# Protein numb homolog (NUMB) in Sus scrofa [A0A287A1C6]

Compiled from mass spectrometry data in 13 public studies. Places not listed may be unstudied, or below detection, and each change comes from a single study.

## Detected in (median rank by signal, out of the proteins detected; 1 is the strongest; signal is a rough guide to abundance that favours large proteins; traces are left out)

- airway leukocytes; rank 680 of 2400 (1 study)
- lung; rank 1200 of 4600 (1 study)
- liver; rank 1600 of 5600 (1 study)
- glomerulus; rank 870 of 1400 (1 study)
- pancreatic ductal organoids; rank 3000 of 8300 (1 study)
- lung lower lobe; rank 2000 of 3200 (1 study)
- cerebral cortex; rank 2500 of 4600 (1 study)
- jejunum; rank 2400 of 3500 (1 study)
- pituitary gland; rank 3200 of 6400 (1 study)
- lung; rank 3300 of 6100 (1 study)
- pancreas; rank 3400 of 6500 (2 studies, 3100 to 3800)
- caudate nucleus; rank 3300 of 5100 (1 study)
- left ventricle; rank 3300 of 5000 (1 study)
- right ventricle; rank 3500 of 5000 (1 study)